Title: Danio rerio ptbp3 (Polypyrimidine tract-binding protein 1)

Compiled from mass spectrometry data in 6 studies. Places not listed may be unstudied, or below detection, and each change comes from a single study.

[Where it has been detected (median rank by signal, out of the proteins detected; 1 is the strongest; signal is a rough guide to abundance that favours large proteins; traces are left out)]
liver  rank 1600 of 5200 (1 study)
embryo  rank 2800 of 7700 (1 study)
larva  rank 2500 of 6000 (1 study)
larval trunk  rank 3300 of 5700 (1 study)
atrium  rank 3700 of 5300 (1 study)
PAC2 cells  rank 4300 of 6400 (1 study)

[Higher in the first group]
zebrafish PAC2 embryonic cell line cultured cells; day 28 (late stationary phase) vs day 4 (early exponential phase): 1.6× (n=3)